**Arabidopsis thaliana At5g53620 (MNC6.16)**

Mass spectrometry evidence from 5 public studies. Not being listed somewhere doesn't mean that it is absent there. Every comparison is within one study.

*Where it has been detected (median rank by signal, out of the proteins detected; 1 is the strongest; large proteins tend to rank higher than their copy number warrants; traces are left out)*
  mature pollen	#650 of 3700 (1 study)
  whole plant	#2700 of 10000 (1 study)
  seed	#5300 of 7800 (1 study)

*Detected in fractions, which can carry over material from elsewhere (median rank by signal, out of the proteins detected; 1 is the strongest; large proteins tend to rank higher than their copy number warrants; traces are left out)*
  cell suspension culture, soluble fraction	#1700 of 6000 (1 study)

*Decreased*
  Cvi-0 vs Col-0, imbibed seeds, monosomal fraction, in seeds of Arabidopsis thaliana accession Cvi-0 vs seeds of Arabidopsis thaliana accession Col-0: 2.1x (n=3)